PC 31:0

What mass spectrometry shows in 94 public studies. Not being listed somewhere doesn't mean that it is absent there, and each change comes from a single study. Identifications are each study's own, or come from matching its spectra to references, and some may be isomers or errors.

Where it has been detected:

  blood plasma (Homo sapiens)  14 studies
  blood serum (Homo sapiens)  6 studies
  liver (Mus musculus)  5 studies
  blood plasma (Mus musculus)  5 studies
  blood plasma (Rattus norvegicus)  5 studies
  heart (Mus musculus)  4 studies
  retina (Mus musculus)  3 studies
  sciatic nerve (Mus musculus)  3 studies
  white adipose tissue (Homo sapiens)  2 studies
  Huh-7 Lok cells (Homo sapiens)  2 studies
  peritoneal macrophages (Mus musculus)  2 studies
  bone marrow-derived macrophages (Mus musculus)  2 studies
  kidney (Mus musculus)  2 studies
  skeletal muscle (Mus musculus)  2 studies
  cerebral cortex (Mus musculus)  2 studies
  blood serum (Mus musculus)  2 studies
  lung airways (Mus musculus)  2 studies
  bulb (Allium sativum)  1 study
  blood plasma (Bos taurus)  1 study
  follicular fluid (Bos taurus)  1 study
  duodenum (Canis lupus familiaris)  1 study
  ileum (Canis lupus familiaris)  1 study
  blood plasma (Canis lupus familiaris)  1 study
  skeletal muscle (Danio rerio)  1 study
  head (Drosophila melanogaster)  1 study
  fruit (Fragaria x ananassa)  1 study
  whole body (Haemonchus contortus)  1 study
  subcutaneous adipose tissue (Homo sapiens)  1 study
  visceral adipose tissue (Homo sapiens)  1 study
  SKOV3IP1 cells (Homo sapiens)  1 study
  bronchoalveolar lavage fluid (Homo sapiens)  1 study
  Huh7 cells (Homo sapiens)  1 study
  skeletal muscle (Homo sapiens)  1 study
  muscle (Homo sapiens)  1 study
  K562 cells (Homo sapiens)  1 study
  iPSC-derived cardiomyocytes (Homo sapiens)  1 study
  CD4+ T cells (Homo sapiens)  1 study
  jejunum lumen (Homo sapiens)  1 study
  liver (Homo sapiens)  1 study
  prostate (Homo sapiens)  1 study
  22Rv1 cells (Homo sapiens)  1 study
  HCT116 cells (Homo sapiens)  1 study
  umbilical cord blood plasma (Homo sapiens)  1 study
  cord blood plasma (Homo sapiens)  1 study
  feces (Homo sapiens)  1 study
  stool (Homo sapiens)  1 study
  A375 cells (Homo sapiens)  1 study
  HCT116 spheroids (Homo sapiens)  1 study
  HT-29 spheroids (Homo sapiens)  1 study
  MIA PaCa-2 cells (Homo sapiens)  1 study
  frontal cortex (Homo sapiens)  1 study
  blood (Homo sapiens)  1 study
  juvenile whole animal (Metacarcinus magister)  1 study
  whole animal (Metacarcinus magister)  1 study
  C2C12 cells (Mus musculus)  1 study
  adrenal gland (Mus musculus)  1 study
  brown adipose tissue (Mus musculus)  1 study
  small intestine (Mus musculus)  1 study
  testis (Mus musculus)  1 study
  white adipose tissue (Mus musculus)  1 study
  cecal contents (Mus musculus)  1 study
  proximal small intestine (Mus musculus)  1 study
  distal small intestine (Mus musculus)  1 study
  gastric antrum (Mus musculus)  1 study
  gastric corpus (Mus musculus)  1 study
  dorsal root ganglion (Mus musculus)  1 study
  epididymal adipose tissue (Mus musculus)  1 study
  cecum (Mus musculus)  1 study
  cecum (Mus musculus with Bacteroides thetaiotaomicron)  1 study
  blood serum (Mus musculus with Toxoplasma gondii)  1 study
  lung (Mus musculus)  1 study
  heart ventricle (Mus musculus)  1 study
  mPDAC1 cells (Mus musculus)  1 study
  pancreatic tumor cancer cells (Mus musculus)  1 study
  pancreatic cancer cells (Mus musculus)  1 study
  feces (Mus musculus)  1 study
  CD4+ T cells (Mus musculus)  1 study
  brain (Mus musculus)  1 study
  leaf (Ocimum basilicum)  1 study
  supraspinatus muscle (Rattus norvegicus)  1 study
  distal colon (Rattus norvegicus)  1 study
  colon (Rattus norvegicus)  1 study
  intestinal neoplasm (Rattus norvegicus)  1 study
  blood serum (Rattus norvegicus)  1 study
  hippocampus (Rattus norvegicus)  1 study
  gastrocnemius muscle (Rattus norvegicus)  1 study
  heart (Rattus norvegicus)  1 study
  kidney (Rattus norvegicus)  1 study
  lung (Rattus norvegicus)  1 study
  liver (Rattus norvegicus)  1 study
  feces (microbial community with Homo sapiens)  1 study

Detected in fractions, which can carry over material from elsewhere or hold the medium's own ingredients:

  skeletal muscle, mitochondria (Homo sapiens)  1 study
  frontal cortex, extracellular vesicles (Homo sapiens)  1 study
  gastric antrum, isolated glands (Mus musculus)  1 study
  gastric corpus, isolated glands (Mus musculus)  1 study
  endothelial cells, extracellular vesicles (Mus musculus)  1 study
  gastrocnemius muscle, mitochondria (Rattus norvegicus)  1 study
  kidney cortex, mitochondria (Rattus norvegicus)  1 study

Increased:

  resistant starch diet vs control starch diet [blood plasma of rats]: 1.7-fold (n=7)
  saturated fat diet (4 weeks) vs baseline [blood plasma from adult women]: 2.3-fold (n=7)
  after meal vs before meal, high-fat diet [blood plasma of rats fed a high-fat diet]: 1.5-fold (n=10)
  deoxycholic acid in drinking water vs plain water, both on chow diet [serum of adult male C57BL/6 mice]: 1.7-fold (n=11)
  SPT knockout B. thetaiotaomicron vs wild-type B. thetaiotaomicron colonization [caecal samples of germ-free C57BL/6 mice colonized with Bacteroides thetaiotaomicron]: 1.9-fold (n=6)
  tumor vs no tumor, without fish oil [distal colon of rats]: 2.8-fold (n=3)
  10 days after rotator cuff tear vs before tear [left supraspinatus muscle of rats]: 2.1-fold (n=5)
  8 weeks of endurance training vs sedentary control [white adipose tissue of adult male F344 rats]: 1.9-fold (n=5)

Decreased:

  high-fat diet vs low-fat control diet, before meal [blood plasma of rats fed a high-fat diet vs blood plasma of rats fed a low-fat control diet]: 1.7-fold (n=10)
  alkylglycerol diet vs standard chow, in dilated cardiomyopathy [blood plasma of 26-week-old female mice]: 1.9-fold (n=7)
  alkylglycerol diet vs standard chow, in non-transgenic mice [blood plasma of 26-week-old female mice]: 1.8-fold (n=11)
  alkylglycerol diet vs standard chow, in dilated cardiomyopathy [blood plasma of 26-week-old male mice]: 1.6-fold (n=8)
  age 2 months vs birth [feces of infants and young children]: 13-fold (n=40)
  age 6 months vs birth [feces of infants and young children]: 29-fold (n=40)
  age 24 months vs birth [feces of infants and young children]: 100-fold (n=40)
  high fat diet vs control diet, in wild-type mice [heart of 75-day-old mice]: 1.7-fold (n=8)
  1000 nM methotrexate (24 h) vs vehicle [human K562 cells]: 1.6-fold (n=10)

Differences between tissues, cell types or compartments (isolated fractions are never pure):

  bone marrow-derived macrophages vs resident peritoneal macrophages [Mus musculus]: 3.9-fold higher (n=6)